**Gallus gallus AFG3L2 AAA domain-containing protein [E1BZ74]**

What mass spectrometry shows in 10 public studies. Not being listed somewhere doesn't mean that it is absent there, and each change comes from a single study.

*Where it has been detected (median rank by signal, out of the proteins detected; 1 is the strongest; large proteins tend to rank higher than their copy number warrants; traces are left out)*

  bursa of Fabricius (Gallus gallus with Reticuloendotheliosis virus): no. 750 of 5600 (1 study)
  DT40 cells: no. 1100 of 5100 (2 studies, 670 to 1500)
  chondrogenic micromass culture: no. 1400 of 5900 (1 study)
  liver: no. 1600 of 5300 (1 study)
  brain: no. 1900 of 6300 (1 study)
  midbrain: no. 1800 of 5800 (1 study)
  embryonic fibroblasts: no. 1200 of 2300 (1 study)
  breast muscle: no. 890 of 1300 (1 study)

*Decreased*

  day 6 vs day 1 of chondrogenic culture — chondrogenic micromass cultures from chicken embryonic limb bud chondroprogenitor cells — 1.6x (n=3)

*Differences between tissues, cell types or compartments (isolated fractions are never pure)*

  migrasomes (trypsin) vs cell body — Gallus gallus embryo cells — 2.1x higher (n=2)